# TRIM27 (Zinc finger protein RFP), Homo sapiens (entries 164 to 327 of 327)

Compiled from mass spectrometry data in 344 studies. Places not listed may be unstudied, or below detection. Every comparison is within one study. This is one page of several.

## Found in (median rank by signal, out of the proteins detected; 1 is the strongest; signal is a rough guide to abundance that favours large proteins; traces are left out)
  BT-20 cells	no. 4900 of 8100 (1 study)
  TT cells	no. 4900 of 8100 (1 study)
  SW1463 cells	no. 5100 of 8600 (1 study)
  iPSC-derived astrocytes (Homo sapiens with JC polyomavirus)	no. 4800 of 7600 (1 study)
  NCI-H1975 cells	no. 4900 of 7900 (1 study)
  glioma stem cells	no. 5100 of 8500 (2 studies, 4900 to 5400)
  cultured breast cell line	no. 4600 of 6900 (1 study)
  BLM cells	no. 4900 of 7700 (1 study)
  SK-MEL-147 cells	no. 5000 of 8000 (1 study)
  PSN1 cells	no. 5300 of 8900 (1 study)
  A549 cells	no. 5000 of 8000 (8 studies, middle half 4400 to 5300)
  embryoid bodies	no. 4800 of 7200 (1 study)
  giant cell tumor of bone cells	no. 4700 of 7000 (1 study)
  HFFF-TERT fibroblasts (Homo sapiens with human cytomegalovirus)	no. 4800 of 7300 (1 study)
  umbilical vein endothelial cells	no. 4500 of 6500 (1 study)
  Hep3B2.1-7 cells	no. 4600 of 6600 (1 study)
  iPSC-derived cardiac cells	no. 4700 of 6800 (1 study)
  fibroblasts (Homo sapiens with Murine respirovirus)	no. 4900 of 7300 (1 study)
  hTERT RPE-1 cells	no. 5100 of 7800 (2 studies, 4600 to 5500)
  A431 cells	no. 5100 of 8000 (2 studies, 4900 to 5400)
  HT-29 cells	no. 5300 of 8600 (2 studies, 4300 to 6400)
  bone marrow mesenchymal stem cells	no. 4900 of 7100 (1 study)
  COR-L24 cells	no. 5400 of 8500 (1 study)
  foreskin fibroblasts	no. 5600 of 8800 (1 study)
  A2780 cells	no. 5100 of 7300 (1 study)
  mobilized peripheral blood CD34+ cells	no. 5500 of 8300 (1 study)
  leukemic stem/progenitor cells	no. 5400 of 7800 (1 study)
  ARPE-19 cells	no. 5600 of 8300 (1 study)
  Merkel cell carcinoma xenograft tumor (Homo sapiens with Mus musculus)	no. 6500 of 11000 (1 study)
  HUVEC	no. 5900 of 8900 (2 studies, 5900 to 6000)
  iPSC-derived dopaminergic neurons	no. 6000 of 8800 (1 study)
  kidney tubular epithelial cells	no. 6400 of 9200 (1 study)

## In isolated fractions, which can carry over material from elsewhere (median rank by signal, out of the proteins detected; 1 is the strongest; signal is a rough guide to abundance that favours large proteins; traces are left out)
  K562 cells, lysosomal insoluble fraction	no. 350 of 3600 (1 study)
  HEK293F cells, nucleus	no. 1000 of 5100 (1 study)
  RPE1 cells, chromatin	no. 950 of 4600 (1 study)
  RPMI 8226 cells, cell surface	no. 860 of 3400 (1 study)
  HEK293 cells, chromatin	no. 1300 of 4500 (1 study)
  IMR-90 cells, insoluble fraction	no. 1800 of 7300 (1 study)

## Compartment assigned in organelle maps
  nucleus	U2OS cells, NCI-H2009 cells, NCI-H727 cells, Flp-In 293 cells, CFBE41o- cells

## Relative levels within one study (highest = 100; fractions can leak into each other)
  HCC1569 cells 100, LCC2 cells 82, HCC1187 cells 75, SK-BR-3 cells 69, down to MCF7 cells 52
  KYSE-270 cells 100, SU.86.86 cells 91, TT cells 34, COR-L24 cells 26
  induced pluripotent stem cells 100, iPSC-derived endothelial cells 45, HUVEC 29
  HEK293T cells 100, HCT116 cells 83, RPE1 cells 61, U2OS cells 55
  HepG2 cells 100, HuH-6 cells 68, HuH-1 cells 61, SNU-387 cells 49, down to SNU-182 cells 31
  K562 cells 100, NCI-H2030 cells 81, Jurkat cells 74, LPS141 cells 72, down to A431 cells 43
  HepG2 cells 100, MCF7 cells 57, HEK293 cells 50, Jurkat cells 43, down to GAMG cells 9
  HepG2 cells 100, Huh-6 cells 68, HuH-1 cells 62, SNU-387 cells 48, down to PH5CM-LTb1 cells 30
  fractions of neural stem cells: nucleus 100, whole 45, cytosol 41
  fractions of HEK293T cells: REEP5-positive ER membrane vesicles 100, microsomes 68, whole 39

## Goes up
  human A1847 ovarian cancer cells; thalidomide-degrader-resistant vs parental: 1.6× (n=4)
  primary B cells isolated from human peripheral blood and cultured; EBV infection (2 days) vs uninfected: 1.4× (n=3)
  laser-microdissected epithelial cells from human fallopian tube lesions and high-grade serous carcinoma; invasive carcinoma vs FOXJ1-negative epithelium: 1.5× (n=6)
  human HEK293T cells; MG132 vs DMSO in complete medium: 1.7× (n=4)
  human HepG2 hepatoma cells; diclofenac vs DMSO vehicle: 1.5× (n=3)
  human HFF-1 foreskin fibroblasts; HCMV infection (72 h) vs mock, in wild-type cells: 1.8× (n=4)
  human HFFF-TERT fibroblasts; MG132 (from 2 h after infection) vs no MG132, in vaccinia virus infection at 12 h: 1.4× (n=3)
  human induced pluripotent stem cells 201B7 vs human dermal fibroblasts HDF1388 in culture; iPSC 201B7 vs parental dermal fibroblasts: 2.8× (n=3)
  human iPSC-derived cardiomyocytes; day 60 vs day 5 of maturation, cTnC D65A mutant: 52× (n=3)
  human NGN3-inducible iPSC-derived neurons (NGN3m line) differentiated in culture; day 5 vs day 0 of doxycycline-induced NGN3 differentiation: 2.6× (n=3)
  human NGN3-inducible iPSC-derived neurons (NGN3m line) differentiated in culture; day 5 vs day 3 of doxycycline-induced NGN3 differentiation: 1.8× (n=3)
  human Ff-I01 iPSCs differentiated into hepatocyte-like cells in 2D culture; day 7 of differentiation vs day 0 iPSCs: 1.3× (n=3)
  chromatin-enriched fraction of human H9 naive pluripotent stem cells; DNMT3L knockout vs wild type: 1.8× (n=3)
  human PANC-1 pancreatic cancer cells; PRLX-93936 (500 nM, 10 h) vs DMSO: 1.8× (n=3)
  human induced pluripotent stem cell-derived retinal pigment epithelium monolayers; 12 h after enzymatic dissociation vs undissociated monolayer: 1.4× (n=3)
  in vitro differentiated human SGBS adipocytes; 10 µM TBBPA vs DMSO (8 days): 3.3× (n=4)
  human THP-1 cells; Semliki Forest virus infection vs mock: quantified only in SFV infected (n=4)
  human U-2 OS osteosarcoma cells; 32 °C vs 37 °C in CPSF6 knockdown cells: 1.7× (n=4)
  chromatin fraction of human U2OS cells; H2O2 (20 min) vs untreated: 2.4× (n=4)

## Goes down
  human A375 melanoma cells; CR-1-31-B (10 nM, 36 h) vs DMSO: 2.1× (n=4)
  BRAF-inhibitor-resistant human A375R melanoma cells selected with PLX4032; CR-1-31-B (10 nM, 36 h) vs DMSO: 1.6× (n=4)
  chromatin fraction of human BLaER1 cells; 24 h after induction vs uninduced, both DMSO vehicle: quantified only in 0 h DMSO (n=3)
  10-week cortical organoids differentiated from human induced pluripotent stem cells vs human induced pluripotent stem cells (UCLiOO017-A-1 line); cortical organoids (IDMA medium) vs undifferentiated iPSCs: 1.8× (n=3)
  10-week cortical organoids differentiated from human induced pluripotent stem cells vs human induced pluripotent stem cells (UCLiOO017-A-1 line); cortical organoids (BrainPhys medium) vs undifferentiated iPSCs: 4.1× (n=3)
  cultured human cells; covalent PIN1 inhibitor CL41 vs DMSO: 1.5× (n=2)
  cultured human cells; covalent PIN1 inhibitor CL71 vs DMSO: 1.7× (n=2)
  cultured human cells (FamB set); Torin plus ATR inhibitor vs Torin alone: 1.3× (n=4)
  embryoid bodies differentiated from human HS980 embryonic stem cells vs human HS980 embryonic stem cells; embryoid body differentiation vs undifferentiated stem cells: 1.4× (n=3)
  human HCT-116 colon cancer cells; CB039 (24 h) vs DMSO: 1.8× (n=4)
  human HCT116 cells; indisulam (24 h) vs DMSO: 3.5× (n=6)
  human HEK293 cells; BI03058451 (1 µM, 24 h) vs DMSO: 1.5× (n=3)
  human HEK293 cells; cycloheximide (100 µg/ml, 24 h) vs DMSO: 1.6× (n=3)
  human HEK293 cells; CC-885 (1 µM, 24 h) vs DMSO: 1.5× (n=3)
  human HEK293T cells; chronic heat stress 39 °C for 1 day vs 37 °C, Hsp90α knockout: 3.7× (n=3)
  human HEK293T cells; chronic heat stress 39 °C for 4 days vs 37 °C, Hsp90α knockout: 2.4× (n=3)
  human HEK293T cells; chronic heat stress 39 °C for 1 day vs 37 °C, Hsp90β knockout: 2.1× (n=3)
  human HEK293T cells; chronic heat stress 39 °C for 4 days vs 37 °C, Hsp90β knockout: 1.7× (n=3)
  human imBMEP-A immortalized bone marrow erythroid progenitor cells; day 7 vs day 0 of differentiation: 1.8× (n=8)
  proliferative early-passage human IMR90 lung fibroblasts; Inflachromene (5 days) vs untreated: 1.7× (n=3)
  proliferative early-passage human IMR90 lung fibroblasts; DMAG-17 (3 days) vs untreated: 2.6× (n=3)
  induced hepatocytes differentiated from human iPSCs in culture vs human induced pluripotent stem cells; induced hepatocytes vs iPSCs, both control: 2.6× (n=5)
  human hiPSC-derived Ngn2-induced neurons vs human hiPSCs; Ngn2-induced neurons (18 days) vs hiPSCs: 2.6× (n=2)
  H9 human embryonic stem cells differentiating into induced neurons by NGN2 induction; day 1 vs day 0 of neuronal differentiation: 1.4× (n=2)
  H9 human embryonic stem cells differentiating into induced neurons by NGN2 induction; day 2 vs day 0 of neuronal differentiation: 1.9× (n=2)
  H9 human embryonic stem cells differentiating into induced neurons by NGN2 induction; day 4 vs day 0 of neuronal differentiation: 1.5× (n=2)
  H9 human embryonic stem cells differentiating into induced neurons by NGN2 induction; day 6 vs day 0 of neuronal differentiation: 1.4× (n=2); this study has 2 more such comparisons
  human iPSC-derived endothelial cells vs human induced pluripotent stem cells; iPSC-derived endothelial cells (day 21) vs undifferentiated iPSCs: 2× (n=3)
  human induced pluripotent stem cells differentiated into keratinocytes in culture; day 17 of differentiation vs day 0: 2.6× (n=5)
  human KOLF2.1J iPSCs differentiated into neurons in culture; day 21 of neuronal differentiation vs undifferentiated iPSCs: 1.6× (n=5)
  human KOLF2.1J iPSCs differentiated into neurons in culture; day 28 of neuronal differentiation vs undifferentiated iPSCs: 2× (n=5)
  human iPSC-derived (KOLF2.1J) neurons differentiated for 21 days; HSV-1 (MOI 0.1, 5 days) vs mock infection: 2.7× (n=3)
  human iPSC-derived (KOLF2.1J) neurons differentiated for 21 days; HSV-1 (MOI 1, 5 days) vs mock infection: 1.7× (n=3)
  human Ff-I01 iPSCs differentiated into hepatocyte-like cells in 2D culture; day 4 of differentiation vs day 0 iPSCs: 1.6× (n=2)
  human Ff-I01 iPSCs differentiated into hepatocyte-like cells in 2D culture; day 13 of differentiation vs day 0 iPSCs: 1.5× (n=3)
  human Ff-I01 iPSCs differentiated into hepatocyte-like cells in 2D culture; day 17 of differentiation vs day 0 iPSCs: 1.8× (n=2)
  human Ff-I01 iPSCs differentiated into hepatocyte-like cells in 2D culture; day 21 of differentiation vs day 0 iPSCs: 2.5× (n=3)
  NP-40-soluble proteins of human K562 cells; heat shock (0 h recovery) vs mock shock: 1.6× (n=3)
  NP-40-soluble proteins of human K562 cells; heat shock (2 h recovery) vs mock shock: 1.6× (n=3)
  human LNCaP cells grown in charcoal-stripped serum medium; 10 nM R1881 vs ethanol vehicle: 1.6× (n=3)
  human MCF-7 breast cancer cells FACS-sorted from 3D spheroids; co-culture with neural progenitor cells vs spheroids alone: 1.4× (n=4)
  human MCF7 breast cancer cells; tamoxifen-resistant (TAMR) vs parental, both serum-starved and unstimulated: 1.8× (n=3)
  human MDA-MB-231 breast cancer cells; palbociclib (7 days) vs DMSO, in serum-containing medium: 1.4× (n=2)
  human MM.1S multiple myeloma cells; E14 (1 µM, 18 h) vs DMSO: 2.1× (n=4)
  human MOLM-14 acute myeloid leukemia cells; 100 nM crenolanib vs DMSO control: 1.3× (n=3)
  human PANC-1 pancreatic cancer cells; RMC-7977 (24 h) vs DMSO: 1.6× (n=3)
  human PANC-1 pancreatic cancer cells; RMC-7977 (168 h) vs DMSO: 1.6× (n=3)
  human ReNcell neural stem cells differentiated into neurons; day 18 vs day 0 of neuronal induction, 2D culture: 1.4× (n=2)
  human SH-SY5Y neuroblastoma cells; retinoic acid then retinoic acid plus TPA in 3% FBS for 6 days vs undifferentiated: 1.7× (n=3)
  PMA-differentiated human THP-1 macrophages vs human THP-1 cells; PMA-differentiated M0 macrophages vs undifferentiated THP-1 monocytes: 1.7× (n=3)
  human naive pluripotent stem cells differentiated in 2D culture toward trophectoderm; 2% DMSO vs N2B27 medium without DMSO: 1.6×

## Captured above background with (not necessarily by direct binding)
  streptavidin pull-downs from human cells expressing miniTurbo-OPTN-GFP; biotin labeling vs no biotin, both after bafilomycin A1 pretreatment: 9.9× (n=4)
  PPAT co-immunoprecipitations from human MTHFD1 K56R cells vs IgG co-immunoprecipitations from human MTHFD1 K56R cells; PPAT antibody vs IgG control: 17× (n=3)
  anti-RING1B pull-downs from human fibroblasts vs anti-IgG pull-downs from human fibroblasts; RING1B pull-down vs IgG control, cycling cells: quantified only in Cycling RING1B (n=3)
  tagged-bait pull-downs from human Flp-In T-REx 293 cells; ADAR1 p150 EAA mutant bait vs GFP control bait, no interferon: quantified only in p150 EAA untreated (n=3)
  GFP-Trap pull-downs from doxycycline-induced human Flp-In T-REx 293 cells; GFP-FIP200 pull-down vs GFP alone, complete medium: 64× (n=3)
  GFP-Trap pull-downs from doxycycline-induced human Flp-In T-REx 293 cells; GFP-FIP200 pull-down vs GFP alone, EBSS starvation for 2 h: 140× (n=3)
  anti-GFP pull-downs from human HEK293 cells transfected with GFP or GFP-Scribble; GFP-Scribble pull-down vs GFP alone: quantified only in GFP-Scribble (n=3)
  endogenous immunopurifications from human HEK293A cells; YAP1 antibody IP in parental cells vs YAP1 antibody IP in YAP1 knockout cells: 2.5× (n=3)
  anti-FLAG pull-downs from human HEK293T cells; FLAG-SCRIB pull-down vs control pull-down: quantified only in SCRIB bait (n=9)
  streptavidin pull-downs from human HEK293T cells transiently expressing BirA* fusion proteins; BirA*-LSD1 pull-down vs BirA*-NLS: quantified only in LSD1 bait (n=3)
  streptavidin pull-downs from human HEK293T cells transiently expressing BirA* fusion proteins; BirA*-PHF21A pull-down vs BirA*-NLS: quantified only in PHF21A bait (n=3)
  affinity purifications from human HEK293T cells; GMPS pull-down vs control: quantified only in GMPS (n=2)
  streptavidin pull-downs of biotinylated proteins from human HEK-293T cells expressing BioID2; MAP4K4-BioID2 (C-terminal fusion) pull-down vs BioID2 alone: 6.6× (n=3)
  streptavidin pull-downs of biotinylated proteins from human HEK-293T cells expressing BioID2; BioID2-MAP4K4 (N-terminal fusion) pull-down vs BioID2 alone: 4.3× (n=3)
  lysosome immunoprecipitations from human 293T cells expressing tagged TMEM192; TMEM192-3xHA vs TMEM192-2xFLAG IP, in parental cells: 4.1× (n=4)
  lysosome immunoprecipitations from human 293T cells expressing tagged TMEM192; TMEM192-3xHA vs TMEM192-2xFLAG IP, in TECPR2 mutant cells: 3.6× (n=4)
  Strep/FLAG-tag pull-downs from human HEK293T cells; LCA5 pull-down vs RAF1 control pull-down, in Cas9 control cells: quantified only in control LCA5 (n=4)
  Strep/FLAG-tag pull-downs from human HEK293T cells; LCA5 pull-down vs RAF1 control pull-down, in TTC30B knockout cells: quantified only in B-KO LCA5 (n=4)
  Strep/FLAG-tag pull-downs from human HEK293T cells; LCA5 pull-down vs RAF1 control pull-down, in TTC30A/B double knockout cells: quantified only in double-KO LCA5 (n=4)
  Virotrap particle anti-FLAG pull-downs from human HEK293T cells; PXN N-terminal proteoform pull-down vs eDHFR control: quantified only in PXN proteoform (n=3)
  anti-HA pull-downs from FBXO31-knockout human HEK293T cells expressing HA-FBXO31(ΔF-box, D334N) vs FBXO31-knockout human HEK293T cells without HA-tagged bait, anti-HA pull-downs; HA-FBXO31(ΔF-box, D334N) pull-down vs no-bait control, untreated cells: quantified only in D334N IP (n=3)
  anti-Flag pull-downs from human HEK293T cells; Flag-p62 pull-down vs empty vector pull-down: 6.7× (n=3)
  centrosome-bait immunoprecipitates from iPSC-derived human neural stem cells (day 15); CDK5RAP2 pull-down vs no-antibody control, DMSO-treated: quantified only in CDK5RAP2 DMSO (n=4)
  RNA-binding protein pull-downs from human Jurkat T cells co-incubated with EVs from RBE cells; EV RNA-tagged pull-down vs control, 3 h co-incubation: 3.8× (n=3)
  ChIP pull-downs of crosslinked chromatin from human Jurkat cells; MYB ChIP vs IgG ChIP, both DMSO-treated: 3.1× (n=4)
  streptavidin pull-downs with biotinylated monobodies from human K562 cell lysate; AS25 monobody pull-down vs HA4 Y87A control monobody pull-down: quantified only in AS25 (n=3)
  anti-HA immunoprecipitates from thymidine-synchronized S-phase human MV4-11 cells; HA-AURORA A pull-down vs empty vector control: quantified only in AURKA bait (n=2)
  anti-HA immunoprecipitates from thymidine-synchronized S-phase human MV4-11 cells; HA-AURORA A pull-down vs empty vector control, both with RNase treatment: quantified only in AURKA bait +RNase (n=2)
  human NCI-H69 small cell lung cancer cells; EZH2 ProtA-TurboID vs IgG control, after DMSO: 2× (n=3)
  anti-Strep pull-downs from KSHV-infected human TREx-BCBL1-RTA cells expressing strep-tagged proteins; vIRF1 AAA mutant pull-down vs GFP pull-down: quantified only in vIRF1 AAA (n=2)
  streptavidin pull-downs of APEX-biotinylated proteins from tetracycline-induced human U2OS cells under sodium arsenate stress; G3BP1-APEX vs NES-APEX pull-down, both with QUMA-1 and arsenate stress: 3.1× (n=4)

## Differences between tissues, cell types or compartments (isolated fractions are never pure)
  Homo sapiens CD4+ T cells; nucleus vs cytosol, resting cells: 3.7× higher (n=3)
  cortical brain tissue of healthy adult humans; isolated cerebral vessels vs bulk cortical tissue: 4.2× higher (n=4)
  Homo sapiens cultured cells; nucleus vs cytoplasm in mock-infected cells: 27× higher (n=4)
  Homo sapiens; foreskin fibroblasts vs HS980 embryonic stem cells: 1.4× lower (n=3)
  Homo sapiens foreskin fibroblasts; nuclear vs cytoplasmic fraction, mock-infected: quantified only in Nucleus mock (n=3)
  Homo sapiens HEK293F cells; nuclear fraction vs cytoplasmic fraction: 16× higher (n=4)
  human HEK293T cells expressing cleavable epitope-tagged REEP5; microsomes vs cell lysate: 1.6× higher (n=3)
  Homo sapiens; HepG2 cells vs PH5CH hepatocytes: 2.2× higher (n=3)
  Homo sapiens; HUVECs vs iPSCs: 3.2× lower (n=3)
  human neural stem cells; nucleus vs whole cell input: 2.1× higher (n=4)
  human neural stem cells; nucleus vs cytosol: 2.4× higher (n=4)

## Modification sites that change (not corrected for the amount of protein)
  S173 phosphorylation (P14373): human ML-1 cells; 10% serum (10 min) vs untreated: 3.9× higher (n=4)
  S512 phosphorylation (P14373): human DLD-1 cells; 10% serum (10 min) vs untreated: 9.2× lower (n=4)
  S512 phosphorylation (P14373): human ML-1 cells; 10% serum (10 min) vs untreated: 27× lower (n=4)